# Macaca fascicularis REEP5, Receptor expression-enhancing protein

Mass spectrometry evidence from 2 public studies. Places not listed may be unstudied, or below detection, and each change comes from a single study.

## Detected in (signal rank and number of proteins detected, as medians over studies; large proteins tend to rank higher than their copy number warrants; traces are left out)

• cerebral cortex | rank 530 of 5300 (1 study)
• spinal cord | rank 660 of 5200 (1 study)

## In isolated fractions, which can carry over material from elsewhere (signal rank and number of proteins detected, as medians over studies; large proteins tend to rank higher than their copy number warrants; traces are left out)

• cerebral cortex, synaptosomes | rank 420 of 7900 (1 study)